# cpt2, Carnitine O-palmitoyltransferase 2, mitochondrial in Danio rerio

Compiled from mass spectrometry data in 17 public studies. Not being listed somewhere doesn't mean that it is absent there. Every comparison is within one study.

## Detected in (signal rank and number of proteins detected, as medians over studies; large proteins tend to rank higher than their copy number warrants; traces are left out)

ventricle — rank 140 of 5000 (1 study)
atrium — rank 150 of 5300 (1 study)
brain — rank 62 of 800 (1 study)
heart — rank 170 of 1200 (1 study)
gut — rank 110 of 480 (1 study)
retina — rank 300 of 1300 (1 study)
liver — rank 530 of 3000 (2 studies, 330 to 730)
sperm — rank 780 of 4700 (1 study)
heart atrium — rank 360 of 830 (1 study)
embryo — rank 940 of 5700 (2 studies, 800 to 1100)
larva — rank 930 of 3500 (2 studies, 400 to 1500)
larval trunk — rank 1400 of 5700 (1 study)
PAC2 cells — rank 1700 of 6400 (1 study)
eye — rank 1200 of 2700 (1 study)

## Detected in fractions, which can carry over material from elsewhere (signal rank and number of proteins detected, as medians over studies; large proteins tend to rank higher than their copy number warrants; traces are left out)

skeletal muscle, mitochondria — rank 66 of 1100 (1 study)